Title: AIDA Axin interactor, dorsalization-associated protein in Homo sapiens (entries 1 to 298 of 597)

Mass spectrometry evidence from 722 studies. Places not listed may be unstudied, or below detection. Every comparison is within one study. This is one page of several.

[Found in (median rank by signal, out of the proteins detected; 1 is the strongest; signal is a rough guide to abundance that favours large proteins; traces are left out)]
- blastocyst; rank 86 of 5800 (1 study)
- honeycomb cyst airway; rank 110 of 3500 (1 study)
- 2-cell embryo; rank 240 of 6100 (1 study)
- germinal vesicle oocytes; rank 270 of 6000 (1 study)
- LNCaP AI cells; rank 780 of 6700 (1 study)
- Merkel cell carcinoma xenograft tumor (Homo sapiens with Mus musculus); rank 1100 of 11000 (1 study)
- Mast97 cells; rank 1100 of 8700 (1 study)
- cultured adipocytes; rank 940 of 6000 (1 study)
- MAST109 cells; rank 1200 of 8700 (1 study)
- HFFF2 cells; rank 1100 of 6700 (1 study)
- KCNR cells; rank 1300 of 8700 (1 study)
- infected red blood cells (Plasmodium falciparum with Homo sapiens); rank 650 of 1900 (1 study)
- AGS cells; rank 1100 of 5300 (3 studies, 1000 to 3100)
- aortic smooth muscle cells; rank 1100 of 5300 (1 study)
- blood outgrowth endothelial cells; rank 1500 of 8300 (1 study)
- cardiac endothelial cells; rank 1600 of 8400 (1 study)
- lung endothelial cells; rank 1600 of 8500 (1 study)
- glioblastoma cells; rank 1400 of 6800 (4 studies, 780 to 4600)
- iPSC-derived dopaminergic neurons; rank 1600 of 8800 (1 study)
- prostate tumor xenograft; rank 680 of 1500 (1 study)
- VCaP cells; rank 1400 of 6300 (2 studies, 1100 to 1800)
- kidney endothelial cells; rank 1600 of 8500 (1 study)
- liver endothelial cells; rank 1600 of 8400 (1 study)
- synovial fibroblasts; rank 1400 of 6000 (1 study)
- MelJuSo cells; rank 1500 of 6700 (1 study)
- hippocampal graft (Homo sapiens with Mus musculus); rank 1600 of 7600 (1 study)
- LNCaP cells; rank 1300 of 5000 (8 studies, middle half 1100 to 1500)
- brain endothelial cells; rank 1700 of 8500 (1 study)
- telencephalic organoids; rank 1400 of 5900 (1 study)
- endothelial colony forming cells; rank 1700 of 8300 (1 study)
- red blood cells; rank 580 of 930 (1 study)
- brown adipocytes; rank 1100 of 3100 (1 study)
- blood; rank 1100 of 3400 (1 study)
- B cells; rank 1400 of 4900 (2 studies)
- MRC-5 cells; rank 1500 of 5900 (1 study)
- prostate cancer cells; rank 1500 of 5800 (2 studies, 200 to 2900)
- meibomian gland carcinoma cells; rank 1200 of 3800 (1 study)
- mammary epithelial and breast cancer cell lines; rank 1300 of 4300 (1 study)
- subcutaneous adipose tissue; rank 1400 of 4800 (2 studies, 1100 to 1700)
- medulloblastoma tumor; rank 1800 of 8300 (1 study)
- osteoblasts; rank 1700 of 7100 (1 study)
- fibroblasts; rank 1700 of 6800 (5 studies, 1100 to 2300)
- iPSC-derived neural cells; rank 1900 of 8300 (1 study)
- bone marrow mesenchymal stromal cells; rank 1500 of 4800 (2 studies, 1100 to 1800)
- medulloblastoma; rank 1800 of 7700 (2 studies, 1800 to 1900)
- cultured breast cell line; rank 1800 of 6900 (1 study)
- cancer-associated fibroblasts; rank 1700 of 6700 (2 studies, 1300 to 2200)
- HCA2 fibroblasts; rank 940 of 2000 (1 study)
- dermal fibroblasts; rank 1600 of 5700 (9 studies, middle half 1300 to 1900)
- MRC-5 cells (Homo sapiens with Simian adenovirus Y25 with Severe acute respiratory syndrome coronavirus 2); rank 1700 of 5900 (1 study)
- cardiac fibroblasts; rank 1400 of 3900 (1 study)
- embryonic stem cells; rank 1800 of 7100 (6 studies, 1500 to 3100)
- choroid plexus organoids; rank 1700 of 6300 (1 study)
- mitral valve; rank 1200 of 3000 (1 study)
- OCI-AML2 cells; rank 1500 of 4400 (1 study)
- aortic endothelial cells; rank 1800 of 6100 (2 studies, 1700 to 1900)
- iPSC-derived endothelial cells; rank 1900 of 6700 (1 study)
- HUVEC; rank 2000 of 7500 (4 studies, 1500 to 2600)
- HFF-1 cells; rank 1700 of 5400 (3 studies, 1000 to 2500)
- skeletal muscle myotubes; rank 1400 of 3400 (2 studies, 1200 to 1500)
- differentiated SH-SY5Y cells; rank 870 of 1300 (1 study)
- SH-SY5Y cells; rank 2000 of 7300 (14 studies, middle half 1800 to 2500)
- RCC4 cells; rank 1900 of 6300 (1 study)
- temporal artery; rank 1600 of 4200 (1 study)
- chronic lymphocytic leukemia cells; rank 1400 of 3400 (2 studies, 980 to 1900)
- iPSC-derived cortical neurons; rank 1800 of 5500 (2 studies, 1600 to 2000)
- substantia nigra; rank 1700 of 5000 (2 studies, 1300 to 2100)
- hESC-derived organoids; rank 2100 of 7200 (1 study)
- iPSC-derived neurons; rank 2100 of 6900 (5 studies, 1600 to 2600)
- HFFF-TERT fibroblasts; rank 2100 of 6900 (2 studies, 1900 to 2300)
- ReN-derived astrocytes; rank 1200 of 2300 (1 study)
- iPSC-derived astrocytes (Homo sapiens with JC polyomavirus); rank 2200 of 7600 (1 study)
- hCMEC/D3 cells; rank 1900 of 5500 (2 studies, 980 to 2800)
- skin fibroblasts; rank 1600 of 4100 (9 studies, middle half 1200 to 1900)
- A2780 cells; rank 2200 of 7300 (3 studies, 1300 to 2300)
- hTERT RPE-1 cells; rank 2200 of 7100 (3 studies, 2200 to 2700)
- A-498 cells; rank 2300 of 7400 (1 study)
- HMEC-1 cells; rank 1500 of 3300 (1 study)
- iPSC-derived astrocytes; rank 2200 of 6800 (4 studies, 1800 to 2700)
- coronary artery smooth muscle cells; rank 1600 of 3600 (2 studies, 1400 to 1800)
- cholangiocytes; rank 2300 of 7500 (1 study)
- HFFF-TERT fibroblasts (Homo sapiens with Vaccinia virus); rank 2200 of 6900 (2 studies, 2100 to 2400)
- SNU-387 cells; rank 2100 of 6300 (2 studies, 1500 to 2800)
- iPSC-derived midbrain dopaminergic neurons; rank 2200 of 6800 (2 studies, 1500 to 3000)
- MD55A3 cells; rank 2400 of 7700 (1 study)
- bone marrow reticulocytes; rank 1100 of 1700 (1 study)
- fibroblasts (Homo sapiens with Murine respirovirus); rank 2300 of 7300 (1 study)
- lung microvascular endothelial cells; rank 1800 of 4600 (1 study)
- PC-3 cells; rank 2200 of 6600 (8 studies, middle half 1900 to 2400)
- meninges; rank 1500 of 3100 (1 study)
- dental pulp stem cells; rank 1800 of 4400 (1 study)
- iPSC-derived neuronal cells; rank 2400 of 7600 (1 study)
- 1411H cells; rank 1300 of 2100 (1 study)
- neural progenitor cells; rank 2400 of 7300 (3 studies)
- induced neurons; rank 2300 of 6700 (4 studies, 1700 to 3000)
- epidermis of skin equivalent; rank 1700 of 3700 (1 study)
- melanoma; rank 2400 of 7300 (3 studies, 2100 to 2500)
- bone marrow mesenchymal stem cells; rank 2100 of 5500 (2 studies, 2000 to 2200)
- HUVEC-CS cells; rank 2200 of 5900 (1 study)
- cancer cell lines; rank 2400 of 6900 (2 studies, 2000 to 2800)
- coronary artery endothelial cells; rank 2000 of 4700 (3 studies, 1300 to 2900)
- NB1 cells; rank 2600 of 8300 (2 studies, 2500 to 2800)
- colon organoids; rank 2500 of 7500 (1 study)
- SCC13 cells; rank 2000 of 4400 (1 study)
- SK-MEL-28 cells; rank 3100 of 11000 (1 study)
- brain organoids (Homo sapiens with Oropouche virus); rank 2100 of 5200 (1 study)
- pancreas; rank 2300 of 6200 (3 studies, 1200 to 3300)
- U-87 MG cells; rank 2600 of 7900 (2 studies, 2200 to 3100)
- colon goblet cells; rank 2500 of 6800 (1 study)
- HFFF2 cells (Homo sapiens with Human betaherpesvirus 5); rank 2500 of 6800 (1 study)
- 1321N1 cells; rank 3100 of 11000 (1 study)
- 1BR3-hTERT cells; rank 2600 of 7400 (1 study)
- RC-K8 cells; rank 2700 of 7800 (1 study)
- Kasumi-1 cells; rank 2000 of 4300 (2 studies, 1800 to 2200)
- breast; rank 2500 of 6600 (2 studies, 2100 to 2900)
- lung tumor; rank 2500 of 6600 (3 studies, 2100 to 3300)
- fibroblasts (Homo sapiens with Human betaherpesvirus 5); rank 2600 of 6900 (1 study)
- ARPE-19 cells; rank 2500 of 6600 (2 studies, 2400 to 2600)
- podocytes; rank 1700 of 2900 (1 study)
- ChiPS4 cells; rank 1900 of 3900 (1 study)
- exocrine pancreas parenchyma; rank 2400 of 5900 (1 study)
- ovarian clear cell carcinoma cells; rank 2400 of 6100 (1 study)
- pancreatic tumor; rank 2800 of 8200 (2 studies, 2400 to 3200)
- placenta barrier model; rank 2600 of 7000 (1 study)
- dermal microvascular endothelial cells; rank 2600 of 6700 (2 studies, 1900 to 3200)
- Flp-In 293 cells; rank 2800 of 7700 (1 study)
- SNU-C5 cells (Homo sapiens with Escherichia coli); rank 3000 of 9100 (1 study)
- induced pluripotent stem cells; rank 2800 of 7700 (15 studies, middle half 2300 to 3200)
- white matter; rank 1900 of 3600 (3 studies, 1600 to 2400)
- RPTEC/TERT1 cells; rank 2000 of 4000 (1 study)
- pancreatic stroma; rank 2300 of 5300 (1 study)
- urinary bladder; rank 2100 of 4600 (1 study)
- myoblasts; rank 1800 of 3400 (1 study)
- skull bone marrow; rank 2100 of 4300 (1 study)
- HFFF-TERT fibroblasts (Homo sapiens with Human betaherpesvirus 5); rank 2700 of 7000 (2 studies, 2600 to 2800)
- colon submucosa/wall; rank 1700 of 3000 (1 study)
- ileum; rank 1900 of 3500 (1 study)
- thrombus; rank 1500 of 2300 (1 study)
- SK-N-BE(2)-C cells; rank 2200 of 4700 (1 study)
- WPMY-1 cells; rank 1800 of 3100 (1 study)
- brain; rank 2400 of 5700 (2 studies, 2100 to 2700)
- ovarian tumor; rank 2700 of 7300 (3 studies, 2600 to 3500)
- HFF-1 cells (Homo sapiens with Human betaherpesvirus 5); rank 2300 of 5100 (1 study)
- U2OS cells; rank 2700 of 7000 (10 studies, middle half 2200 to 3300)
- fibroblasts (Homo sapiens with human cytomegalovirus); rank 2600 of 6600 (1 study)
- stem cell-derived islets; rank 2200 of 4700 (1 study)
- Flp-In T-REx 293 cells; rank 3000 of 8300 (1 study)
- neural stem cells; rank 3000 of 8400 (2 studies, 2100 to 3800)
- trophoblast stem cells; rank 2100 of 4400 (1 study)
- Tig120 fibroblasts; rank 1900 of 3500 (1 study)
- hippocampus; rank 2100 of 4200 (3 studies, 1600 to 3500)
- cortical organoids; rank 2300 of 4900 (4 studies, 1700 to 3700)
- WM239A cells; rank 2800 of 7200 (1 study)
- pluripotent stem cell-derived neurons; rank 2100 of 4100 (1 study)
- thoracic aorta; rank 2700 of 6800 (1 study)
- lung; rank 2500 of 5800 (5 studies, 1900 to 2800)
- NCI-H1975 cells; rank 2900 of 7900 (1 study)
- BT40 cells; rank 2300 of 4600 (1 study)
- proximal tubular epithelial cells; rank 2600 of 6400 (1 study)
- renal proximal tubular epithelial cells (Homo sapiens with BK polyomavirus); rank 2900 of 7500 (1 study)
- HK-2 cells (Homo sapiens with Severe acute respiratory syndrome coronavirus 2); rank 2200 of 4300 (1 study)
- SNU-C5 cells; rank 3000 of 8000 (1 study)
- double-positive cells; rank 2500 of 5800 (1 study)
- A431 cells; rank 3000 of 7900 (3 studies, 1900 to 4500)
- A549 cells (Homo sapiens with Simian adenovirus Y25 with Severe acute respiratory syndrome coronavirus 2); rank 2700 of 6400 (1 study)
- renal proximal tubular epithelial cells; rank 2900 of 7500 (1 study)
- ERα-CALUX cells; rank 2300 of 4700 (1 study)
- iPSC-derived cardiac cells; rank 2800 of 6800 (1 study)
- myoblasts (Homo sapiens with Zika virus); rank 1900 of 3300 (1 study)
- C-28/I2 cells; rank 2100 of 3800 (1 study)
- SK-N-BE(2) cells; rank 2700 of 6600 (2 studies, 2000 to 3400)
- rectal cancer; rank 2100 of 4000 (1 study)
- SKOV3-IP1 cells; rank 2700 of 6300 (1 study)
- skin; rank 2200 of 4200 (6 studies, 1100 to 3300)
- aortic valve; rank 2100 of 3800 (1 study)
- ABC-1 cells; rank 2000 of 3300 (1 study)
- endothelial cells; rank 2200 of 4300 (1 study)
- MCF10A cells; rank 2900 of 7200 (5 studies, 2500 to 3700)
- temporal cortex; rank 2400 of 4800 (2 studies, 2300 to 2400)
- occipital artery; rank 2200 of 4200 (1 study)
- tonsil; rank 2400 of 5000 (1 study)
- KGN cells; rank 2300 of 4600 (2 studies, 2000 to 2600)
- brain microvascular endothelial cells; rank 2400 of 4900 (5 studies, 1900 to 2700)
- foreskin fibroblasts; rank 2500 of 5100 (2 studies, 1800 to 3100)
- A549 cells (Homo sapiens with Influenza B virus); rank 2500 of 5300 (1 study)
- A549 cells; rank 2900 of 7300 (18 studies, middle half 2500 to 3800)
- iPSC-derived cardiomyocyte differentiation culture; rank 2300 of 4400 (1 study)
- QH cells; rank 2100 of 3500 (1 study)
- DAOY cells; rank 2700 of 5900 (2 studies, 2600 to 2700)
- EGI-1 cells; rank 2600 of 5800 (1 study)
- SW480 cells; rank 3000 of 7400 (6 studies, 2500 to 4700)
- osteosarcoma cells; rank 2900 of 7100 (1 study)
- Ewing sarcoma cells; rank 3000 of 7300 (1 study)
- Caco-2 cells; rank 2900 of 6800 (3 studies, 2600 to 4700)
- pericytes; rank 2800 of 6500 (1 study)
- HLE-B3 cells; rank 2400 of 4600 (1 study)
- hepatic progenitor cells; rank 2000 of 3400 (1 study)
- femoral artery; rank 2100 of 3600 (1 study)
- liver metastasis; rank 3000 of 7000 (1 study)
- brainstem; rank 2200 of 4000 (1 study)
- cerebral cortex; rank 2600 of 5500 (4 studies, 1800 to 2800)
- Purkinje cells; rank 2000 of 3400 (1 study)
- vertebra bone marrow; rank 2600 of 5400 (1 study)
- iPSC-derived cardiomyocytes; rank 2800 of 6400 (4 studies, 2300 to 3800)
- AML cells; rank 2800 of 6200 (2 studies, 1600 to 3900)
- cerebellum; rank 2100 of 3500 (4 studies, 1600 to 2500)
- adrenal gland; rank 3000 of 6900 (2 studies, 2900 to 3100)
- T-ALL cells; rank 3100 of 7500 (1 study)
- epithelial cells; rank 1900 of 2900 (1 study)
- MM.1S cells; rank 2800 of 6100 (6 studies, 2700 to 2900)
- trophectoderm-like cells; rank 3300 of 8600 (1 study)
- AsPC-1 cells; rank 2600 of 5300 (2 studies, 2300 to 3000)
- T cells; rank 2600 of 5400 (1 study)
- luminal progenitor cells; rank 2800 of 5800 (1 study)
- myotubes; rank 2500 of 4800 (1 study)
- cerebral organoids; rank 2900 of 6500 (6 studies, 1400 to 3600)
- NCI-H660 cells; rank 3500 of 9500 (1 study)
- U251 cells; rank 2700 of 5400 (3 studies, 2200 to 3200)
- microglia; rank 3100 of 7200 (1 study)
- mobilized peripheral blood CD34+ cells; rank 3300 of 8300 (1 study)
- jejunal enteroids; rank 3000 of 6700 (1 study)
- giant cell tumor of bone cells; rank 3100 of 7000 (1 study)
- neurons; rank 2800 of 5800 (1 study)
- LM3 cells; rank 2700 of 5300 (1 study)
- dermal lymphatic endothelial cells; rank 2500 of 4600 (1 study)
- T24 cells; rank 3200 of 7700 (2 studies, 3200 to 3300)
- skin organoid epidermis; rank 3100 of 7100 (1 study)
- SW620 cells; rank 3100 of 7300 (2 studies, 2900 to 3400)
- iPS cells; rank 3100 of 7100 (2 studies, 2800 to 3400)
- kidney tubular epithelial cells; rank 3500 of 9200 (1 study)
- DKFZ-BT66 cells; rank 2800 of 5700 (1 study)
- RD cells; rank 3200 of 7700 (2 studies, 3100 to 3400)
- DLD-1 cells; rank 3300 of 7800 (4 studies, 2200 to 4400)
- DKFZ-BT40 cells; rank 2800 of 5600 (1 study)
- NBL-S cells; rank 2300 of 3900 (1 study)
- stem cell-derived cerebral organoids; rank 2800 of 5600 (1 study)
- BT-549 cells; rank 3100 of 7000 (3 studies, 2500 to 3700)
- MEL202 R625G-DEG cells; rank 3300 of 7900 (1 study)
- PANC-1 cells; rank 3200 of 7200 (4 studies, 2600 to 4200)
- KM12C cells; rank 3100 of 6800 (1 study)
- iPSC-derived midbrain progenitor cells; rank 3100 of 6700 (1 study)
- left atrium; rank 2700 of 5300 (1 study)
- PNT1A cells; rank 2700 of 5300 (1 study)
- thyroid gland; rank 2400 of 4100 (2 studies)
- prefrontal cortex; rank 3500 of 8500 (1 study)
- BT-20 cells; rank 3400 of 8100 (1 study)
- mesenchymal stem cells; rank 3100 of 6900 (2 studies, 2300 to 4000)
- memory T cells; rank 2800 of 5500 (1 study)
- A549 cells (Homo sapiens with Influenza A virus); rank 3200 of 7100 (4 studies, 1100 to 4700)
- right atrium; rank 2800 of 5200 (2 studies, 2600 to 2900)
- KM12SM cells; rank 3100 of 6700 (1 study)
- SK-OV-3 cells; rank 2700 of 4800 (3 studies, 2200 to 3000)
- A549-ACE2 cells (Homo sapiens with Severe acute respiratory syndrome-related coronavirus); rank 2600 of 4800 (1 study)
- kidney; rank 2800 of 5400 (2 studies, 1400 to 4200)
- Hs 578T cells; rank 2900 of 5600 (2 studies, 2600 to 3100)
- BEAS-2B cells; rank 2800 of 5200 (2 studies, 1800 to 3700)
- brainstem organoids; rank 2100 of 3000 (1 study)
- occipital cortex; rank 2400 of 3800 (1 study)
- left ventricle; rank 3000 of 6200 (3 studies, 2800 to 3700)
- liver; rank 3000 of 6100 (5 studies, 2700 to 3800)
- pancreatic neuroendocrine neoplasm; rank 3200 of 7000 (1 study)
- SW1990 cells; rank 3200 of 7000 (1 study)
- iPSC-derived myoblasts; rank 2900 of 5700 (1 study)
- HaCaT cells (Homo sapiens with Human alphaherpesvirus 1); rank 3100 of 6600 (1 study)
- glioma stem cells; rank 3200 of 7000 (3 studies, 2500 to 4200)
- leukemic stem/progenitor cells; rank 3400 of 7800 (1 study)
- SaOS-2 cells; rank 2800 of 5400 (2 studies, 2200 to 3500)
- carotid atherosclerotic plaque; rank 2600 of 4400 (1 study)
- BJ-5ta cells; rank 3100 of 6400 (1 study)
- breast tumor; rank 2500 of 4100 (5 studies, 880 to 2800)
- pericytes (Homo sapiens with Human immunodeficiency virus 1 with Severe acute respiratory syndrome coronavirus 2); rank 3100 of 6500 (1 study)
- H441 cells; rank 3400 of 7700 (2 studies, 2900 to 4000)
- pericytes (Homo sapiens with Severe acute respiratory syndrome coronavirus 2); rank 3100 of 6500 (1 study)
- naive T cells; rank 2900 of 5400 (1 study)
- HAP1 cells; rank 3300 of 7100 (10 studies, middle half 2400 to 3600)
- H9 embryonic stem cells; rank 2600 of 4600 (1 study)
- Panc 10.05 cells; rank 2900 of 5500 (1 study)
- pluripotent stem cells; rank 3000 of 5600 (1 study)
- low-grade serous ovarian carcinoma cell lines; rank 2900 of 5500 (1 study)
- mesangial cells; rank 3300 of 6800 (1 study)
- NLF cells; rank 2400 of 3600 (1 study)
- 22Rv1 cells; rank 2900 of 5600 (6 studies, 2700 to 3800)
- colon; rank 2700 of 4800 (3 studies, 2200 to 3000)
- patient-derived tumoroids; rank 3200 of 6600 (1 study)
- JHOC-5 cells; rank 3300 of 6900 (2 studies, 3000 to 3500)
- heart left ventricle; rank 3300 of 6800 (2 studies, 2800 to 3700)
- articular chondrocytes; rank 3400 of 7200 (1 study)
- GSC456 glioblastoma stem cells; rank 3300 of 7000 (1 study)
- jejunal mucosa; rank 3200 of 6400 (1 study)
- monocyte-derived macrophages; rank 3000 of 5700 (4 studies, 2500 to 4100)
- HSMM-C3 cells; rank 2600 of 4100 (1 study)
- ovarian carcinoma; rank 2600 of 4400 (1 study)
- pancreatic cancer cells; rank 3300 of 7000 (2 studies, 3000 to 3700)
- SUM159PT cells; rank 3100 of 6000 (4 studies, 3000 to 3200)
- valve interstitial cells; rank 3500 of 7600 (1 study)
- NCI-H292 cells; rank 3100 of 6000 (1 study)
- CD4+CCR6+ T cells; rank 2800 of 5000 (1 study)
- HCCLM3 cells; rank 3100 of 5800 (1 study)